Title: Cullin-1 (CTHT_0039150) in Chaetomium thermophilum [G0S3W8]

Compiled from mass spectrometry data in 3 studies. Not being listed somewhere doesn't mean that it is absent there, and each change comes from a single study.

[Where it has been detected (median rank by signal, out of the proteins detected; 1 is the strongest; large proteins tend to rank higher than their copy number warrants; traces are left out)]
- mycelium	#500 of 3700 (1 study)
- cultured cells	#1500 of 5000 (1 study)

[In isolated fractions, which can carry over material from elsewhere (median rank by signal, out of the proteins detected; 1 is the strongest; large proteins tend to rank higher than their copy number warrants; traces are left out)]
- cultured cells, high-molecular-weight SEC fractions	#420 of 3000 (1 study)